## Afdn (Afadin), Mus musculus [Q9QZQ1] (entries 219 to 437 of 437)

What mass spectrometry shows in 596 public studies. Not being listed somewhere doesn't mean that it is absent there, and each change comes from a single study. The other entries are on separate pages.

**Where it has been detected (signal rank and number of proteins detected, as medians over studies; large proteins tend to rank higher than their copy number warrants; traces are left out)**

peritoneal macrophages — rank 3400 of 6800 (1 study)
natural killer cells — rank 2800 of 4600 (1 study)
alveolar macrophages — rank 2700 of 4000 (1 study)
peritoneal exudate cells — rank 2900 of 4700 (1 study)
induced regulatory T cells — rank 2600 of 3800 (1 study)
thoracic aorta — rank 3800 of 7900 (1 study)
CD8+ T cells — rank 3700 of 7400 (4 studies, 600 to 4200)
primary myoblasts — rank 3500 of 6000 (1 study)
calvarial osteoblasts — rank 3200 of 4800 (1 study)
peritoneal mast cells — rank 3300 of 4700 (1 study)
spinal cord macrophages — rank 4500 of 8400 (1 study)
thymus — rank 4400 of 7900 (2 studies, 3900 to 4800)
bone marrow — rank 3900 of 6200 (1 study)
Th2 cells — rank 4700 of 7200 (2 studies, 4600 to 4800)
cultured microglia — rank 4800 of 7000 (1 study)
T cells — rank 5200 of 7400 (1 study)
IMG microglial cells — rank 5400 of 8100 (1 study)

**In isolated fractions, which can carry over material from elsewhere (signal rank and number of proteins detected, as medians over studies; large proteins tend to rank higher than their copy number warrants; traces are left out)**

dermal microvascular endothelial cells, extracellular vesicles — rank 160 of 3300 (1 study)
cerebral cortex, synaptoneurosomes — rank 380 of 8600 (1 study)
epiblast stem cells, chromatin — rank 260 of 4000 (1 study)
liver, extracellular matrix — rank 300 of 2800 (1 study)
COPI vesicles — rank 140 of 560 (1 study)
E0771 LM2 cells, plasma membrane — rank 420 of 3300 (1 study)
iKras PDAC cells, RNA-bound proteins (OOPS interface) — rank 350 of 2200 (1 study)
TKE2 cells, extracellular vesicles — rank 270 of 1200 (1 study)
iKras PDAC cells, OOPS organic phase — rank 410 of 2600 (1 study)
MIN6 cells, culture medium — rank 280 of 1100 (1 study)
brain, pericentric heterochromatin — rank 460 of 2800 (1 study)
spinal cord, insoluble fraction — rank 550 of 3800 (1 study)
brain, synaptoneurosomes — rank 600 of 4300 (1 study)
lung, nuclear extract — rank 790 of 7400 (1 study)
liver, post-nuclear supernatant — rank 570 of 3800 (1 study)
GT1-7 cells, mitochondria — rank 550 of 3400 (1 study)
cerebral cortex, synaptosomes — rank 650 of 4800 (1 study)
brain, membranes — rank 710 of 4300 (2 studies, 670 to 750)
early differentiated embryonic stem cells, chromatin — rank 720 of 4200 (1 study)
embryonic stem cells, mitotic chromosomes — rank 620 of 3100 (1 study)
embryonic stem cells, cytosol — rank 670 of 3300 (1 study)
hippocampus, FACS-sorted mossy fiber synaptosomes — rank 580 of 2400 (1 study)
heart left ventricle, soluble fraction — rank 880 of 5500 (1 study)
stem cells, chromatin — rank 820 of 4600 (1 study)
embryonic stem cells, nuclear extract — rank 730 of 3200 (2 studies, 330 to 1100)
small intestinal epithelial cells, cytosol — rank 910 of 4900 (1 study)
prefrontal cortex, synaptic membranes — rank 730 of 3100 (1 study)
liver, nuclear extract — rank 1100 of 6500 (1 study)
brain endothelial cells, extracellular vesicles — rank 960 of 4900 (1 study)
pluripotent stem cells, chromatin — rank 1000 of 5600 (1 study)
small intestinal epithelial cells, membranes — rank 1200 of 6400 (1 study)
hippocampus, synaptosomes — rank 1100 of 4900 (2 studies, 630 to 1500)
hippocampus, synaptic membranes — rank 840 of 2900 (1 study)
hepatic stellate cells, cytosol — rank 880 of 3100 (1 study)
brain and spinal cord, myelin — rank 1000 of 4400 (1 study)
GT1-7 cells, light organelle pellet — rank 960 of 3500 (1 study)
embryonic stem cells, chromatin — rank 1300 of 5700 (2 studies, 930 to 1700)
kidney, nuclear extract — rank 1500 of 7200 (1 study)
heart, membranes — rank 1300 of 4900 (1 study)
embryonic stem cells, nucleus — rank 1500 of 5400 (2 studies, 1000 to 1900)
liver, cytoplasm — rank 1800 of 6600 (1 study)
gonadal white adipocytes, culture medium — rank 1900 of 6900 (1 study)

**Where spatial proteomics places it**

plasma membrane — E14TG2a cells

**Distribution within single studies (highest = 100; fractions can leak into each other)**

germinal vesicle oocytes 100, 1-cell embryo 64, metaphase II oocytes 62, 2-cell embryo 53, down to morula 22
glomerular endothelial cells 100, mesangial cells 45, podocytes 8
BV-2 cells 100, cultured microglia 17, microglia 1
lung 100, kidney 54, brain 51, liver 47, down to bone marrow 10
paw skin 100, dorsal root ganglion 67, sciatic nerve 60, dorsal spinal cord 37
fractions of neural stem cells: cytosol 100, whole 61, nucleus 40
fractions of 4T1 cells: small extracellular vesicles 100, blebbisomes 89, motile vesicles 89, large extracellular vesicles 62, down to 2800 g pellet 27

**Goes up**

mouse embryonic fibroblasts and early iPSC colonies during reprogramming with Yamanaka factors | day 3 vs day 0 of reprogramming, wild-type | 1.7x (n=3)
mouse embryonic stem cells (E14TG2a) differentiated towards epiblast-like cells | 72 h of epiblast-like cell induction vs untreated | 1.6x (n=4)
mouse E14 embryonic stem cells | mTOR inhibitor (48 h) vs untreated | 1.6x (n=3)
immortalized adult-derived mouse microglial (IMG) cells | interleukin-4 (24 h) vs untreated, in wild type cells | 1.6x (n=3)
immortalized adult-derived mouse microglial (IMG) cells | interleukin-4 (24 h) vs untreated, in Kdm5b knockout cells | 1.6x (n=3)
immortalized adult-derived mouse microglial (IMG) cells | LPS (24 h) vs untreated, in Kdm5b knockout cells | 1.6x (n=3)
inguinal white adipose tissue of adult male C57BL/6J mice | high-fat diet-induced obesity vs chow-fed control | 2.2x (n=5)
liver of C57BL/6N-background mice | Apc/Smad4 intestinal cancer cachexia vs wild-type littermates, males | 1.4x (n=2)
liver of adult male CD2F1 mice | C26 tumour-bearing cachexia vs PBS control, both vehicle-treated | 1.5x (n=4)
SILAC heavy-labelled mouse MIN6 insulinoma cells | lean-mouse adipocyte EVs (ultracentrifugation) vs vehicle | 1.7x (n=4)
oocytes isolated from mouse ovaries | postnatal day 5 vs day 2 | 1.7x (n=6)
quadriceps muscle of young mice | voluntary wheel running vs sedentary, female mice at ZT16 | 1.6x (n=3)
subcutaneous white adipose tissue of adult male C57BL/6 mice | high-fat diet vs control diet | 1.7x (n=6)

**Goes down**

secreted proteins in concentrated culture supernatant of mouse 9091 pancreatic cancer cells | trametinib plus nintedanib (7 days) vs untreated | 1.6x (n=3)
blastocysts from C57BL/6J female x PWK/PhJ male mice, cultured in vitro from 8-cell embryos vs full-grown oocytes of C57BL/6J female mice | blastocyst vs full-grown oocyte | 3.4x (n=2)
FACS-sorted blood progenitor cells from mice | GATA-2 -77 enhancer mutant vs wild type | 3.8x (n=3)
brain of C57BL/6J mice | 4 weeks vs 1 week of age | 1.5x (n=9)
primary CD4+ T cells from mice transduced with a Foxk1 vector vs primary CD4+ T cells from mice transduced with an empty vector | FOXK1 overexpression vs empty vector, both activated with CD3/CD28 for 48 h | 1.5x (n=4)
mouse embryonic fibroblasts and early iPSC colonies during reprogramming with Yamanaka factors | CYLD-deficient vs wild-type, day 3 of reprogramming | 1.7x (n=3)
mouse embryonic fibroblasts and early iPSC colonies during reprogramming with Yamanaka factors | CYLD-deficient vs wild-type, day 4 of reprogramming | 1.6x (n=3)
epididymal visceral white adipose tissue of mice | 4 weeks high-fat diet then 4 weeks chow vs 8 weeks regular chow | 5.6x (n=5)
mouse embryonic stem cell-derived gastruloids | 48 h vs 0 h | 1.5x (n=3)
mouse embryonic stem cell-derived gastruloids | 72 h vs 0 h | 1.7x (n=3)
immortalized adult-derived mouse microglial (IMG) cells | Kdm5b knockout pool vs wild type | 1.5x (n=3)
lung tissue of mice | bleomycin vs saline, in Vcan heterozygous mice | 1.7x (n=3)
fully grown oocytes of adult mice | metaphase I vs germinal vesicle stage | 2.5x (n=2)
primary hepatocytes isolated from liver of adult male C57BL/6NTac mice and 2D-cultured vs liver of adult male C57BL/6NTac mice | 24 h 2D culture of primary hepatocytes vs whole liver | 1.8x (n=8)

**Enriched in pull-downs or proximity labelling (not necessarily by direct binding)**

streptavidin pull-downs of biotinylated proteins from isolated cortical blood vessels of adult mice with astrocyte-specific AAV expression | astrocyte TurboID endfoot pull-down vs tdTomato control pull-down, both PBS-injected | quantified only in TurboID PBS (n=3)
immunoprecipitates from brain hemispheres of newborn (P0) mice | anti-MYT1L pull-down vs IgG control, in wild-type mice | 480x (n=3)
immunoprecipitates from brain hemispheres of newborn (P0) mice | anti-MYT1L pull-down vs IgG control, in heterozygous Myt1l mutant mice | 180x (n=3)
immunoprecipitates from brain hemispheres of newborn (P0) mice | anti-MYT1L pull-down vs IgG control, in homozygous Myt1l mutant mice | 310x (n=3)
anti-FLAG pull-downs from mouse embryonic fibroblasts | HDAC1-FLAG pull-down vs control pull-down | 3.7x (n=4)
streptavidin pull-downs from mouse HT-22 hippocampal cells | BACE1-BirA (24 h biotin) vs sham-transfected control (48 h biotin) | quantified only in BACE1-BirA 24 h (n=3)
streptavidin pull-downs from biotin-labelled mouse IMCD3 cells | cilia-targeted BioID2 vs BioID2 alone, both wild type | 2.4x (n=6, technical repeats)
streptavidin pull-downs of biotinylated proteins from mouse im-PSC-C2 pancreatic fibroblasts | BirA*-LPP proximity labelling vs BirA* alone | 3.5x (n=3)
streptavidin pull-downs of biotinylated proteins from mouse im-PSC-C2 pancreatic fibroblasts | BirA*-β-Pix proximity labelling vs BirA* control | 2.8x (n=3)
streptavidin pull-downs of biotinylated proteins from mouse im-PSC-C2 pancreatic fibroblasts | BirA*-palladin proximity labelling vs BirA* control | 2.2x (n=3)
streptavidin pull-downs of biotinylated proteins from mouse im-PSC-C2 pancreatic fibroblasts | BirA*-ponsin proximity labelling vs BirA* alone | 13x (n=3); this study has 3 more such comparisons
anti-GR chromatin pull-downs from liver of mice on a low-fat diet vs anti-IgG chromatin pull-downs from liver of mice on a low-fat diet | GR ChIP vs IgG ChIP, low-fat diet | 9.4x (n=3)
anti-GR chromatin pull-downs from liver of mice on a high-fat diet vs anti-IgG chromatin pull-downs from liver of mice on a high-fat diet | GR ChIP vs IgG ChIP, high-fat diet | 18x (n=3)
ChIP pull-downs of crosslinked chromatin from mouse liver | TRF2 ChIP vs IgG ChIP | 3.6x (n=4)
chromatin immunoprecipitates from formaldehyde-crosslinked lung of C57BL/6N mice | BMAL1 pull-down vs IgG control, ZT4 | 2.4x (n=3)
chromatin immunoprecipitates from formaldehyde-crosslinked lung of C57BL/6N mice | CLOCK pull-down vs IgG control, ZT4 | 2.4x (n=3)
chromatin immunoprecipitates from formaldehyde-crosslinked lung of C57BL/6N mice | BMAL1 pull-down vs IgG control, ZT7 | 2.5x (n=3)
chromatin immunoprecipitates from formaldehyde-crosslinked lung of C57BL/6N mice | CLOCK pull-down vs IgG control, ZT7 | 2.1x (n=3)
anti-BMAL1, anti-CLOCK and control IgG chromatin pull-downs from crosslinked nuclear extracts of lung of adult C57BL/6N mice | CLOCK pull-down vs control IgG | 2.6x (n=4)
biotin-treated BioID pull-downs from mouse MS1 endothelial cells | p100-AmotL2 BioID vs empty vector BioID, both with biotin | quantified only in p100-AmotL2 (n=3)
biotin-treated BioID pull-downs from mouse MS1 endothelial cells | p60-AmotL2 BioID vs empty vector BioID, both with biotin | quantified only in p60-AmotL2 (n=3)
streptavidin pull-downs of nuclear fractions from mouse squamous cell carcinoma cells expressing FAK | Hic-5-BirA* pull-down vs BirA* empty vector pull-down | 18x (n=3)

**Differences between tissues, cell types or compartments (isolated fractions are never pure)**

Mus musculus | isolated brain endothelial cells vs full brain tissue | 3.5x higher (n=4)
Mus musculus synaptic membranes | cerebellum vs hippocampus, males | 2x lower (n=4)
Mus musculus | GFP-positive interneurons vs GFP-negative cells, both sham | 1.8x lower (n=6)
Mus musculus | dorsal spinal cord vs dorsal root ganglia | 1.8x lower (n=6)
Mus musculus nuclear extract | kidney vs liver, ZT4 | 1.6x lower (n=3)
Mus musculus nuclear extract | lung vs liver, ZT10 | 2.5x higher (n=3)
Mus musculus | mesangial cells vs endothelial cells | 2.1x lower (n=5)
mouse neural stem cells | nucleus vs whole cell input | 1.5x lower (n=4)
mouse neural stem cells | nucleus vs cytosol | 2.5x lower (n=4)
Mus musculus | pDC vs cDC2 | 5.3x lower (n=4)
Mus musculus | podocytes vs endothelial cells | 13x lower (n=5)
Mus musculus | outer nuclear layer vs photoreceptor segments, in control mice | 6.3x higher (n=6)
Mus musculus T-cell blasts | TIS vs parental cell lysate | quantified only in CD4 TIS (n=3)
Mus musculus T-cell blasts | exosomes vs parental cell lysate | quantified only in CD4 exosomes (n=3)
Mus musculus T-cell blasts | TIS vs parental cell lysate | quantified only in CD8 TIS (n=3)

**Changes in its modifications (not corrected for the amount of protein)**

S1107 phosphorylation (Q9QZQ1): mouse NIH3T3 cell clones stably expressing human Erk1 | day 3 vs day 1 after plating, Erk1 R84H | 3x lower (n=3)
S1107 phosphorylation (Q9QZQ1): mouse NIH3T3 cell clones stably expressing human Erk1 | BVD-523 vs no inhibitor, Erk1 R84S, day 3 | 3.4x lower (n=3)
S1107 phosphorylation (Q9QZQ1): mouse NMuMG mammary epithelial cells stably expressing the indicated construct | Fgfr2 lacking exon 18 overexpression vs GFP | 1.6x lower (n=4)
S1143 phosphorylation (Q9QZQ1): Erk1-knockout, Erk2-null mouse embryonic stem cells expressing analogue-sensitive Erk2 Q103A and inducible cRAF-ErT2 | 4OHT induction of cRAF-ErT2 (2 h) vs non-induced, both with DMSO | 2x higher (n=3)
S1143 phosphorylation (Q9QZQ1): Erk1-knockout, Erk2-null mouse embryonic stem cells expressing analogue-sensitive Erk2 Q103A and inducible cRAF-ErT2 | 1-NM-PP1 vs DMSO pretreatment, both with 4OHT induction | 1.7x lower (n=3)
S1143 phosphorylation (Q9QZQ1): mouse NMuMG mammary epithelial cells stably expressing the indicated construct | Fgfr2 lacking exon 18 overexpression vs GFP | quantified only in Fgfr2-dE18 (n=4)
S1172 phosphorylation (Q9QZQ1): 3T3-L1 adipocytes differentiated in culture from fibroblasts | BCNU and auranofin (2 h) vs untreated, both stimulated with insulin | 1.8x lower (n=4)
S1172 phosphorylation (Q9QZQ1): 3T3-L1 adipocytes differentiated in culture from fibroblasts | insulin stimulation vs no insulin, both untreated | 2.8x lower (n=4)
S1172 phosphorylation (Q9QZQ1): mouse 3T3-L1 adipocytes differentiated in culture | dexamethasone vs untreated, both insulin-stimulated | 2.3x higher (n=4)
S1172 phosphorylation (Q9QZQ1): mouse NMuMG mammary epithelial cells stably expressing the indicated construct | Fgfr2 lacking exon 18 overexpression vs GFP | 1.9x lower (n=4)
S1172+S1182 phosphorylation (Q9QZQ1): cortex of 4-6 week-old mice | TrkC D240A;D242A knock-in vs wild type | 1.6x lower (n=4)
S1173 phosphorylation (Q9QZQ1): mouse NMuMG mammary epithelial cells stably expressing the indicated construct | Fgfr2 lacking exon 18 overexpression vs GFP | 1.9x lower (n=4)
S1173 phosphorylation (Q9QZQ1): mouse NMuMG mammary epithelial cells stably expressing the indicated construct | Fgfr2 lacking exon 18 vs full-length Fgfr2 | 1.5x lower (n=4)
S1182 phosphorylation (Q9QZQ1): mouse embryonic stem cells (E14TG2a) differentiated towards epiblast-like cells | 72 h of epiblast-like cell induction vs untreated | 1.9x higher (n=4)
S1182 phosphorylation (Q9QZQ1): mouse NMuMG mammary epithelial cells stably expressing the indicated construct | Fgfr2 lacking exon 18 overexpression vs GFP | 1.5x lower (n=4)
S1199 phosphorylation (Q9QZQ1): mouse embryonic stem cells (E14TG2a) differentiated towards epiblast-like cells | 30 min of epiblast-like cell induction vs untreated | 4.4x higher (n=4)
S1199 phosphorylation (Q9QZQ1): mouse embryonic stem cells (E14TG2a) differentiated towards epiblast-like cells | 72 h of epiblast-like cell induction vs untreated | 4.4x higher (n=4)
S1201 phosphorylation (Q9QZQ1): mouse embryonic stem cells (E14TG2a) differentiated towards epiblast-like cells | 30 min of epiblast-like cell induction vs untreated | 3.8x higher (n=4)
S1201 phosphorylation (Q9QZQ1): mouse embryonic stem cells (E14TG2a) differentiated towards epiblast-like cells | 1 h of epiblast-like cell induction vs untreated | 4x higher (n=4)
S1201 phosphorylation (Q9QZQ1): mouse embryonic stem cells (E14TG2a) differentiated towards epiblast-like cells | 6 h of epiblast-like cell induction vs untreated | 3.4x higher (n=4)
S1201 phosphorylation (Q9QZQ1): mouse NMuMG mammary epithelial cells stably expressing the indicated construct | Fgfr2 lacking exon 18 overexpression vs GFP | 3x lower (n=4)
S1211 phosphorylation (Q9QZQ1): 3T3-L1 adipocytes differentiated in culture from fibroblasts | insulin stimulation vs no insulin, both untreated | quantified only in control insulin (n=4)
S1211 phosphorylation (Q9QZQ1): mouse embryonic stem cells (E14TG2a) differentiated towards epiblast-like cells | 30 min of epiblast-like cell induction vs untreated | 4.6x higher (n=4)
S1211 phosphorylation (Q9QZQ1): mouse embryonic stem cells (E14TG2a) differentiated towards epiblast-like cells | 6 h of epiblast-like cell induction vs untreated | 4x higher (n=4)
S1211 phosphorylation (Q9QZQ1): mouse embryonic stem cells (E14TG2a) differentiated towards epiblast-like cells | 72 h of epiblast-like cell induction vs untreated | 3.8x higher (n=4)
S1211 phosphorylation (Q9QZQ1): Erk1-knockout, Erk2-null mouse embryonic stem cells expressing analogue-sensitive Erk2 Q103A and inducible cRAF-ErT2 | 4OHT induction of cRAF-ErT2 (2 h) vs non-induced, both with DMSO | 1.8x higher (n=3)
S1211 phosphorylation (Q9QZQ1): Erk1-knockout, Erk2-null mouse embryonic stem cells expressing analogue-sensitive Erk2 Q103A and inducible cRAF-ErT2 | 1-NM-PP1 vs DMSO pretreatment, both with 4OHT induction | 1.4x lower (n=3)
S1238 phosphorylation (Q9QZQ1): mouse NMuMG mammary epithelial cells stably expressing the indicated construct | Fgfr2 lacking exon 18 overexpression vs GFP | quantified only in GFP control (n=4)
S1265 phosphorylation (Q9QZQ1): mouse embryonic stem cells (E14TG2a) differentiated towards epiblast-like cells | 30 min of epiblast-like cell induction vs untreated | 18x lower (n=4)
S1275 phosphorylation (Q9QZQ1): liver of adult male fasted mice with inducible hepatocyte-specific Lkb1 deletion or Cre-negative Lkb1 flox littermate controls | hepatocyte Lkb1 knockout vs wild type, fasted | quantified only in WT fasted (n=4)
S1275 phosphorylation (Q9QZQ1): mouse NMuMG mammary epithelial cells stably expressing the indicated construct | Fgfr2 lacking exon 18 overexpression vs GFP | 2x lower (n=4)
S1275 phosphorylation (Q9QZQ1): isolated pancreatic islets of mice | norepinephrine (30 min) vs untreated | 1.4x lower (n=3)
S1302 phosphorylation (Q9QZQ1): mouse NMuMG mammary epithelial cells stably expressing the indicated construct | Fgfr2 lacking exon 18 overexpression vs GFP | quantified only in GFP control (n=4)
S1318 phosphorylation (Q9QZQ1): mouse NMuMG mammary epithelial cells stably expressing the indicated construct | Fgfr2 lacking exon 18 overexpression vs GFP | 1.6x lower (n=4)
S1454 phosphorylation (Q9QZQ1): ULK1/ULK2 double knockout mouse embryonic fibroblasts | HBSS starvation (1 h) vs fed DMEM, in ULK1-re-expressing cells | 1.9x lower (n=5)
S1499 phosphorylation (Q9QZQ1): mouse embryonic stem cells (E14TG2a) differentiated towards epiblast-like cells | 72 h of epiblast-like cell induction vs untreated | 2.8x lower (n=4)
S1719 phosphorylation (Q9QZQ1): mouse 3T3-L1 adipocytes differentiated in culture | insulin (100 nM, 10 min) vs no insulin, in control cells | quantified only in control insulin (n=6)
S1719 phosphorylation (Q9QZQ1): mouse 3T3-L1 adipocytes differentiated in culture | dexamethasone vs untreated, both insulin-stimulated | 3.4x lower (n=4)
S1719 phosphorylation (Q9QZQ1): ULK1/ULK2 double knockout mouse embryonic fibroblasts | HBSS starvation (1 h) vs fed DMEM, in ULK1-re-expressing cells | 1.6x lower (n=5)
S1719 phosphorylation (Q9QZQ1): Erk1-knockout, Erk2-null mouse embryonic stem cells expressing analogue-sensitive Erk2 Q103A and inducible cRAF-ErT2 | 4OHT induction of cRAF-ErT2 (2 h) vs non-induced, both with DMSO | 2.9x higher (n=3)
S1719 phosphorylation (Q9QZQ1): Erk1-knockout, Erk2-null mouse embryonic stem cells expressing analogue-sensitive Erk2 Q103A and inducible cRAF-ErT2 | 1-NM-PP1 vs DMSO pretreatment, both with 4OHT induction | 3x lower (n=3)
S1719 phosphorylation (Q9QZQ1): mouse NIH3T3 cell clones stably expressing human Erk1 | day 3 vs day 1 after plating, wild-type Erk1 | 6.6x lower (n=3)
S1770 phosphorylation (Q9QZQ1): ULK1/ULK2 double knockout mouse embryonic fibroblasts | human ULK1 re-expression vs vector control, both starved in HBSS | 4.3x higher (n=5)
S1795 phosphorylation (Q9QZQ1): 3T3-L1 adipocytes differentiated in culture from fibroblasts | insulin stimulation vs no insulin, both untreated | 39x higher (n=4)
S1795 phosphorylation (Q9QZQ1): mouse 3T3-L1 adipocytes differentiated in culture | insulin (100 nM, 10 min) vs no insulin, in control cells | 29x higher (n=6)
S1795 phosphorylation (Q9QZQ1): mouse 3T3-L1 adipocytes differentiated in culture | insulin (100 nM, 10 min) vs no insulin, in chronic insulin-treated cells | 13x higher (n=4)
S1795 phosphorylation (Q9QZQ1): mouse 3T3-L1 adipocytes differentiated in culture | insulin (100 nM, 10 min) vs no insulin, in dexamethasone-treated cells | 29x higher (n=4)
S1795 phosphorylation (Q9QZQ1): mouse 3T3-L1 adipocytes differentiated in culture | insulin (100 nM, 10 min) vs no insulin, in TNF-treated cells | 30x higher (n=4); this study has 3 more such comparisons
S1795 phosphorylation (Q9QZQ1): ULK1/ULK2 double knockout mouse embryonic fibroblasts | HBSS starvation (1 h) vs fed DMEM, in ULK1-re-expressing cells | 8.9x lower (n=5)
S1795 phosphorylation (Q9QZQ1): mouse embryonic stem cells (E14TG2a) differentiated towards epiblast-like cells | 5 min of epiblast-like cell induction vs untreated | 12x higher (n=4)
S1795 phosphorylation (Q9QZQ1): mouse embryonic stem cells (E14TG2a) differentiated towards epiblast-like cells | 30 min of epiblast-like cell induction vs untreated | 10x higher (n=4)
S1795 phosphorylation (Q9QZQ1): Erk1-knockout, Erk2-null mouse embryonic stem cells expressing analogue-sensitive Erk2 Q103A and inducible cRAF-ErT2 | 4OHT induction of cRAF-ErT2 (2 h) vs non-induced, both with DMSO | 4.7x higher (n=3)
S1795 phosphorylation (Q9QZQ1): Erk1-knockout, Erk2-null mouse embryonic stem cells expressing analogue-sensitive Erk2 Q103A and inducible cRAF-ErT2 | 1-NM-PP1 vs DMSO pretreatment, both with 4OHT induction | 3.1x lower (n=3)
S1795 phosphorylation (Q9QZQ1): left ventricle tissue of adult mice | enalapril and metoprolol vs saline, in sham-operated mice | 2.4x lower (n=6)
S1795 phosphorylation (Q9QZQ1): hippocampus of 4-week-old mice | TrkC D240A;D242A knock-in vs wild type | 1.3x higher (n=4)
S1795 phosphorylation (Q9QZQ1): mouse NIH3T3 cell clones stably expressing human Erk1 | day 3 vs day 1 after plating, Erk1 R84H | 8.1x lower (n=3)
S1795 phosphorylation (Q9QZQ1): mouse NIH3T3 cell clones stably expressing human Erk1 | day 3 vs day 1 after plating, Erk1 R84S | 1.9x lower (n=3)
S1795 phosphorylation (Q9QZQ1): mouse NIH3T3 cell clones stably expressing human Erk1 | BVD-523 vs no inhibitor, wild-type Erk1, day 3 | 2.6x lower (n=3)
S1795 phosphorylation (Q9QZQ1): mouse NIH3T3 cell clones stably expressing human Erk1 | BVD-523 vs no inhibitor, Erk1 R84S, day 3 | 5.8x lower (n=3)
S1795 phosphorylation (Q9QZQ1): mouse NMuMG mammary epithelial cells stably expressing the indicated construct | full-length Fgfr2 overexpression vs GFP | 2.4x higher (n=4)
S1795 phosphorylation (Q9QZQ1): mouse NMuMG mammary epithelial cells stably expressing the indicated construct | Fgfr2 lacking exon 18 overexpression vs GFP | 1.8x higher (n=4)
S181 phosphorylation (Q9QZQ1): Erk1-knockout, Erk2-null mouse embryonic stem cells expressing analogue-sensitive Erk2 Q103A and inducible cRAF-ErT2 | 4OHT induction of cRAF-ErT2 (2 h) vs non-induced, both with DMSO | 1.5x lower (n=3)
S188 phosphorylation (Q9QZQ1): Erk1-knockout, Erk2-null mouse embryonic stem cells expressing analogue-sensitive Erk2 Q103A and inducible cRAF-ErT2 | 1-NM-PP1 vs DMSO pretreatment, both with 4OHT induction | 2.4x lower (n=3)
S188 phosphorylation (Q9QZQ1): liver of mice | long-acting glucagon analogue vs vehicle, chow diet | 6.5x higher (n=4)
S188 phosphorylation (Q9QZQ1): liver of mice | long-acting glucagon analogue vs vehicle, wild type on high-fat diet | 8.1x higher (n=4)
S188 phosphorylation (Q9QZQ1): isolated pancreatic islets of mice | norepinephrine (30 min) vs untreated | 5.3x higher (n=3)
S216 phosphorylation (Q9QZQ1): mouse 3T3-L1 adipocytes differentiated in culture | chronic insulin vs untreated, both insulin-stimulated | 2.1x lower (n=4)
S216 phosphorylation (Q9QZQ1): brain (anterior left hemisphere) of mice | P301S (PS19) tauopathy model vs wild type | 2.3x higher (n=4)
S216 phosphorylation (Q9QZQ1): cortex of 4-6 week-old mice | TrkC D240A;D242A knock-in vs wild type | 1.3x higher (n=4)
S216 phosphorylation (Q9QZQ1): mouse NIH3T3 cell clones stably expressing human Erk1 | day 3 vs day 1 after plating, Erk1 R84H | 7.9x lower (n=3)
S216 phosphorylation (Q9QZQ1): mouse NIH3T3 cell clones stably expressing human Erk1 | BVD-523 vs no inhibitor, wild-type Erk1, day 3 | 4.1x lower (n=3)
S216 phosphorylation (Q9QZQ1): mouse NIH3T3 cell clones stably expressing human Erk1 | BVD-523 vs no inhibitor, Erk1 R84S, day 3 | 6.3x lower (n=3)
S246 phosphorylation (Q9QZQ1): mouse NMuMG mammary epithelial cells stably expressing the indicated construct | full-length Fgfr2 overexpression vs GFP | 1.6x lower (n=4)
S246 phosphorylation (Q9QZQ1): mouse NMuMG mammary epithelial cells stably expressing the indicated construct | Fgfr2 lacking exon 18 overexpression vs GFP | 2.4x lower (n=4)
S246 phosphorylation (Q9QZQ1): mouse NMuMG mammary epithelial cells stably expressing the indicated construct | Fgfr2 lacking exon 18 fused to Bicc1 vs full-length Fgfr2 fused to Bicc1 | 2.1x lower (n=3)
S655 phosphorylation (Q9QZQ1): cortex of 4-6 week-old mice | TrkC D240A;D242A knock-in vs wild type | 1.6x lower (n=4)
S655 phosphorylation (Q9QZQ1): Erk1-knockout, Erk2-null mouse embryonic stem cells expressing analogue-sensitive Erk2 Q103A and inducible cRAF-ErT2 | 4OHT induction of cRAF-ErT2 (2 h) vs non-induced, both with DMSO | 2.2x higher (n=3)
S655 phosphorylation (Q9QZQ1): mouse NMuMG mammary epithelial cells stably expressing the indicated construct | Fgfr2 lacking exon 18 overexpression vs GFP | 1.6x higher (n=4)
T1232 phosphorylation (Q9QZQ1): mouse NMuMG mammary epithelial cells stably expressing the indicated construct | Fgfr2 lacking exon 18 overexpression vs GFP | 1.7x lower (n=4)
T1330 phosphorylation (Q9QZQ1): mouse NIH3T3 cell clones stably expressing human Erk1 | day 3 vs day 1 after plating, Erk1 R84H | 8.7x lower (n=3)
T1330 phosphorylation (Q9QZQ1): mouse NIH3T3 cell clones stably expressing human Erk1 | BVD-523 vs no inhibitor, wild-type Erk1, day 3 | 6x lower (n=3)
T1330 phosphorylation (Q9QZQ1): mouse NIH3T3 cell clones stably expressing human Erk1 | BVD-523 vs no inhibitor, Erk1 R84S, day 3 | 6.2x lower (n=3)
Y1230 phosphorylation (Q9QZQ1): mouse NMuMG mammary epithelial cells stably expressing the indicated construct | full-length Fgfr2 overexpression vs GFP | quantified only in Fgfr2-FL (n=4)
Y1230 phosphorylation (Q9QZQ1): mouse NMuMG mammary epithelial cells stably expressing the indicated construct | Fgfr2 lacking exon 18 overexpression vs GFP | quantified only in Fgfr2-dE18 (n=4)
Y1230 phosphotyrosine (Q9QZQ1): mouse NMuMG mammary epithelial cells stably expressing the indicated construct | Fgfr2 lacking exon 18 vs full-length Fgfr2 | 1.8x higher (n=3)
Y1495 phosphotyrosine (Q9QZQ1): mouse NMuMG mammary epithelial cells stably expressing the indicated construct | Fgfr2 lacking exon 18 vs full-length Fgfr2 | 2.4x higher (n=3)
Y253 phosphotyrosine (Q9QZQ1): mouse NMuMG mammary epithelial cells stably expressing the indicated construct | Fgfr2 lacking exon 18 vs full-length Fgfr2 | 1.9x lower (n=3)
Y94 phosphotyrosine (Q9QZQ1): mouse NMuMG mammary epithelial cells stably expressing the indicated construct | Fgfr2 lacking exon 18 vs full-length Fgfr2 | 3.6x lower (n=3)